Mycolicibacterium smegmatis lpdA (Dihydrolipoyl dehydrogenase) [A0QQW8]

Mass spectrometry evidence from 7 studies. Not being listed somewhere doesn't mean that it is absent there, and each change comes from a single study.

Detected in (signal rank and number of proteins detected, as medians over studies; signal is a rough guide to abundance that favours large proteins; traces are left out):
cultured cells: #97 of 3200 (6 studies, 60 to 280)

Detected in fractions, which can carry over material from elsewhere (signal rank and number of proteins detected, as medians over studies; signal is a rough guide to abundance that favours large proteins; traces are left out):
cultured cells, soluble fraction: #55 of 1600 (1 study)
cultured cells, ribosomes: #450 of 3100 (1 study)